AGAP2 (Arf-GAP with GTPase, ANK repeat and PH domain-containing protein 2) in Homo sapiens [Q99490]

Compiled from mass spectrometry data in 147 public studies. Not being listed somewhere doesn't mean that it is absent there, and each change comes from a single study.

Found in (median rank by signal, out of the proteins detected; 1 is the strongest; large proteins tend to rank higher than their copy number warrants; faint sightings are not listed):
* prefrontal cortex  #580 of 8500 (1 study)
* CA1 region of hippocampus  #540 of 5300 (1 study)
* perirhinal cortex  #790 of 4900 (1 study)
* entorhinal cortex  #820 of 4800 (1 study)
* middle temporal gyrus  #850 of 3200 (1 study)
* hippocampus  #1100 of 4200 (3 studies, 670 to 1100)
* temporal cortex  #1200 of 4800 (2 studies, 990 to 1300)
* sensorimotor cortex  #970 of 3200 (1 study)
* cerebral cortex  #1400 of 4600 (4 studies, 1300 to 2000)
* white matter  #1800 of 6900 (1 study)
* premotor cortex  #1400 of 3700 (1 study)
* temporal lobe  #1400 of 3800 (1 study)
* CD34+ hematopoietic stem/progenitor cells  #2000 of 7000 (1 study)
* peripheral blood mononuclear cells  #1900 of 6300 (3 studies, 1800 to 3500)
* LPS141 cells  #2000 of 6600 (1 study)
* NCI-H929 cells  #2600 of 8500 (1 study)
* AML cells  #2100 of 5700 (3 studies, 1900 to 3900)
* CD8+ T cell clones  #1500 of 2800 (1 study)
* JJN-3 cells  #2600 of 8400 (1 study)
* cortical organoids  #2200 of 6100 (1 study)
* T-ALL cells  #2500 of 7500 (1 study)
* blood platelets  #1500 of 2600 (2 studies, 830 to 2200)
* dentate gyrus  #2100 of 4900 (1 study)
* blood neutrophils  #1900 of 4000 (6 studies, 1300 to 2400)
* CD4+CCR6+ T cells  #2200 of 5000 (1 study)
* hippocampal graft (Homo sapiens with Mus musculus)  #2800 of 7600 (1 study)
* platelets  #2000 of 3800 (2 studies, 1400 to 2500)
* T cells  #2200 of 4800 (4 studies, 1700 to 2600)
* cerebellum  #2000 of 3700 (2 studies, 1600 to 2300)
* memory T cells  #2400 of 5500 (1 study)
* neutrophils  #1800 of 3100 (4 studies, 1000 to 2200)
* CD8+ CAR-T cells  #2700 of 6400 (1 study)
* Kasumi-1 cells  #2400 of 5000 (2 studies, 1600 to 3200)
* naive T cells  #2600 of 5400 (1 study)
* conventional CD4+ T cells  #1900 of 3000 (1 study)
* TEX cells  #2900 of 6800 (1 study)
* HL-60 cells  #2600 of 5600 (2 studies, 1900 to 3400)
* brain  #2500 of 4900 (4 studies, 1900 to 4200)
* regulatory T cells  #2000 of 3100 (1 study)
* CD3+ T cells  #2000 of 3100 (1 study)
* iPSC-derived neurons  #2800 of 6200 (2 studies, 1400 to 4300)
* frontal cortex  #2200 of 3700 (3 studies, 1600 to 2700)
* low-density neutrophils  #2100 of 3100 (1 study)
* mobilized peripheral blood CD34+ cells  #3500 of 8300 (1 study)
* ME-1 cells  #2900 of 5800 (1 study)
* motor cortex  #2100 of 3000 (1 study)
* CD4+ CAR-T cells  #2800 of 5100 (1 study)
* MDA-MB-231 cells  #3800 of 9500 (2 studies, 1400 to 6200)
* OCI-Ly1 cells  #3500 of 7900 (1 study)
* THP-1 cells  #3100 of 6100 (7 studies, 1400 to 4600)
* KG-1a cells  #3000 of 6000 (1 study)
* Jurkat cells  #3400 of 7500 (9 studies, middle half 2700 to 3600)
* JeKo-1 cells  #3000 of 5500 (1 study)
* iPSC-derived cortical neurons  #2800 of 4600 (1 study)
* CD4+ T cells  #3600 of 7700 (2 studies, 2300 to 5000)
* SEM cells  #3900 of 8100 (1 study)
* MM.1S cells  #3400 of 6100 (6 studies, 2500 to 4200)
* Ramos cells  #3500 of 6600 (1 study)
* lymphoma cell lines  #4200 of 9100 (1 study)
* NALM-6 cells  #4000 of 8100 (1 study)
* MV4-11 cells  #3800 of 7000 (4 studies, 3400 to 4000)
* SET-2 cells  #3500 of 5900 (1 study)
* KG-1 cells  #3600 of 6000 (1 study)
* Panc 10.05 cells  #3400 of 5500 (1 study)
* iPSC-derived dopaminergic neurons  #4400 of 8800 (1 study)
* UT-7 cells  #3600 of 5900 (1 study)
* KBM-7 cells  #4100 of 7500 (1 study)
* pelvis bone marrow  #3500 of 5500 (1 study)
* high-grade glioma  #3200 of 4600 (1 study)
* blastocyst  #3600 of 5800 (1 study)
* leukemic stem/progenitor cells  #4300 of 7800 (1 study)
* HEL92.1.7 cells  #3800 of 5800 (1 study)
* HEL cells  #3700 of 5500 (1 study)
* MOLT-4 cells  #3900 of 6100 (1 study)
* breast tumor  #4100 of 6700 (1 study)
* vertebra  #3900 of 5700 (1 study)
* THP-1 macrophages (Homo sapiens with Vaccinia virus)  #4400 of 7200 (1 study)
* melanoma  #4500 of 7300 (1 study)
* MEG-01 cells  #4500 of 7300 (2 studies, 4000 to 5000)
* THP-1 macrophages  #4400 of 7100 (1 study)
* NB4 cells  #4200 of 6000 (1 study)
* U937 cells  #4500 of 6800 (2 studies, 3900 to 5000)
* Huh7 cells  #5700 of 11000 (1 study)
* RC-K8 cells  #4800 of 7800 (1 study)
* A431 cells  #4900 of 7900 (1 study)
* HMy2.C1R cells  #4900 of 7700 (1 study)
* OPM-2 cells  #5000 of 8100 (1 study)
* MCF-7 cells  #5200 of 8200 (2 studies, 5100 to 5300)
* BT-20 cells  #5200 of 8100 (1 study)
* U2OS cells  #5700 of 9300 (2 studies, 5400 to 5900)
* cultured cancer cells  #5400 of 8300 (1 study)
* HCT116 cells  #5600 of 8700 (3 studies, 3700 to 6300)
* lung  #6100 of 9800 (2 studies, 5300 to 6900)

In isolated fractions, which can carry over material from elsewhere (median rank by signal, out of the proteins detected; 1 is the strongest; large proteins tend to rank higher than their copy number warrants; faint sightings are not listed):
* angular gyrus, sarkosyl-insoluble fraction  #200 of 7500 (1 study)
* cerebral cortex, synaptoneurosomes  #520 of 5400 (1 study)
* cerebral cortex, insoluble fraction  #330 of 1200 (1 study)
* blood plasma, depleted of abundant proteins  #470 of 2200 (1 study)
* brain, sarkosyl-insoluble fraction  #540 of 2500 (1 study)
* cerebral cortex, sarkosyl-insoluble fraction  #510 of 1800 (1 study)
* frontal cortex, sarkosyl-insoluble fraction  #590 of 2100 (1 study)
* iPSC-derived motor neurons, synaptosomes  #960 of 3300 (1 study)

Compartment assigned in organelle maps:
* plasma membrane (UniProt gives cytoplasm and nucleus)  HFFF2 cells

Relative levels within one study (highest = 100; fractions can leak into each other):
* haematopoietic and lymphoid cancer cell lines 100, soft tissue cancer cell lines 29, ovary cancer cell lines 29, thyroid cancer cells 20, down to prostate cancer cell lines 15
* LCC2 cells 100, SK-BR-3 cells 27, MCF7 cells 25, HCC1954 cells 22, down to BT-549 cells 14
* BT-20 cells 100, T47D cells 53, MCF7 cells 49, HCC1143 cells 47, down to MDA-MB-157 cells 30
* ME-1 cells 100, KG-1a cells 92, Kasumi-1 cells 78, SET-2 cells 65, down to SKM-1 cells 10
* TALL-104 cells 100, MOLT-13 cells 100, MOLT-14 cells 76, BE-13 cells 67, down to COG-LL-394h cells 10
* LPS141 cells 100, Jurkat cells 49, A431 cells 25, SK-MEL-147 cells 14

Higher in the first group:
* primary B cells isolated from human peripheral blood and cultured; EBV infection (7 days) vs uninfected: 1.4× (n=3)
* 10-week cortical organoids differentiated from human induced pluripotent stem cells vs human induced pluripotent stem cells (UCLiOO017-A-1 line); cortical organoids (IDMA medium) vs undifferentiated iPSCs: quantified only in IDMA organoid (n=3)
* 10-week cortical organoids differentiated from human induced pluripotent stem cells vs human induced pluripotent stem cells (UCLiOO017-A-1 line); cortical organoids (BrainPhys medium) vs undifferentiated iPSCs: quantified only in BrainPhys organoid (n=3)
* human neural stem cells differentiated in culture for 14 days vs human neural stem cells in culture; 14 days of differentiation (PBS) vs undifferentiated: quantified only in PBS (n=3)
* human hiPSC-derived Ngn2-induced neurons vs human hiPSCs; Ngn2-induced neurons (18 days) vs hiPSCs: 70× (n=2)
* human iPSC-derived cells carrying doxycycline-inducible NGN2, cultured feeder-free; day 14 of neuronal induction vs undifferentiated iPSCs: quantified only in Day 14 neurons (n=3)
* human KOLF2.1J iPSCs differentiated into neurons in culture; day 7 of neuronal differentiation vs undifferentiated iPSCs: 4.1× (n=5)
* human KOLF2.1J iPSCs differentiated into neurons in culture; day 10 of neuronal differentiation vs undifferentiated iPSCs: 5× (n=5)
* human KOLF2.1J iPSCs differentiated into neurons in culture; day 14 of neuronal differentiation vs undifferentiated iPSCs: 6.9× (n=5)
* human KOLF2.1J iPSCs differentiated into neurons in culture; day 21 of neuronal differentiation vs undifferentiated iPSCs: 13× (n=5)
* human KOLF2.1J iPSCs differentiated into neurons in culture; day 28 of neuronal differentiation vs undifferentiated iPSCs: 23× (n=5)
* monocyte-derived myeloid cells from healthy human blood donors; CAF-induced MDSC vs immature dendritic cells: 1.6× (n=3)
* human U937 promonocytic cells; DON plus prostratin vs untreated: 1.3× (n=3)

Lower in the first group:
* human HCT-116 colon cancer cells; CB039 (24 h) vs DMSO: 1.6× (n=4)
* human HCT-116 colon cancer cells; CB093 (24 h) vs DMSO: 1.6× (n=4)
* human HL-60 acute myeloid leukemia cells; venetoclax-azacitidine resistant subline vs parental: 2.2× (n=4)
* in vitro stimulated primary human T cells; chronic vs acute stimulation at day 6: 2.1× (n=3)
* in vitro stimulated primary human T cells; chronic vs acute stimulation at day 8: 3.2× (n=3)

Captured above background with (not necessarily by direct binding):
* anti-FLAG pull-downs from human HEK293T cells; FLAG-GABARAPL1 pull-down vs control: quantified only in GABARAPL1 WT (n=2)
* streptavidin pull-downs from human NB4 promyelocytic leukemia cells differentiated with ATRA for 7 days; BirA-KINDLIN3 vs wild type, both without added biotin: 2.1× (n=3)

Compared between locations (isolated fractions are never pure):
* extracellular vesicles isolated by density gradient from postmortem brain tissue of individuals with Alzheimer's disease; density fraction 7 (mitochondria-enriched EVs) vs fraction 4 (endo-lysosomal-enriched EVs): 1.7× lower (n=8)
* Homo sapiens CD4+ T cells; nucleus vs cytosol, resting cells: 3× lower (n=3)
* Homo sapiens CD4+ T cells; membrane/organelle fraction vs cytosol, resting cells: 2.4× lower (n=3)
* laser-microdissected formalin-fixed post-mortem human brain tissue; white matter vs cortex in control brain: 3.8× lower (n=3)

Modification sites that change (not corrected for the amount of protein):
* S638 phosphorylation (Q99490): washed blood platelets from healthy adult volunteers; CRP-XL (10 µg/ml, 5 min) vs resting: 1.5× lower (n=5)
* S638 phosphorylation (Q99490): human HCT116 cells; Salmonella infection (30 min) vs uninfected: 2.5× lower (n=3)
* S638 phosphorylation (Q99490): human HCT116 cells; Salmonella infection for 2 h vs 30 min: 1.7× higher (n=3)
* S648 phosphorylation (Q99490): washed blood platelets from healthy adult volunteers; CRP-XL (10 µg/ml, 5 min) vs resting: 1.9× higher (n=5)
* S648 phosphorylation (Q99490): human Jurkat T cells; activation for 18 h vs unstimulated: 3.7× higher (n=3)
* S690 phosphorylation (Q99490): human BL-2 Burkitt lymphoma cells; 30 min anti-IgM stimulation vs unstimulated, both with DMSO solvent: 1.7× higher (n=2)
* S808 phosphorylation (Q99490): human HCT116 cells; Salmonella infection (30 min) vs uninfected: 2.6× higher (n=3)
* S808 phosphorylation (Q99490): human HCT116 cells; Salmonella infection (2 h) vs uninfected: 1.8× higher (n=3)
* S808 phosphorylation (Q99490): human HCT116 cells; Salmonella infection for 2 h vs 30 min: 1.5× lower (n=3)
* S808 phosphorylation (Q99490): human Jurkat T cells; activation for 18 h vs unstimulated: 1.7× higher (n=3)
* S927 phosphorylation (Q99490): human BL-2 Burkitt lymphoma cells; 30 min anti-IgM stimulation vs unstimulated, both with DMSO solvent: 1.5× higher (n=2)
* S927 phosphorylation (Q99490): washed blood platelets from healthy adult volunteers; CRP-XL (10 µg/ml, 5 min) vs resting: 2.7× higher (n=5)
* S927 phosphorylation (Q99490): human HCT116 cells; Salmonella infection for 2 h vs 30 min: 1.7× lower (n=3)
* S927 phosphorylation (Q99490): human skin-derived mast cells cultured from skin; SCF (30 min) vs untreated: quantified only in SCF 30 min (n=3)
* S927 phosphorylation (Q99490): human skin-derived mast cells cultured from foreskin tissue; SCF (30 min) vs untreated: quantified only in SCF 30 min (n=3)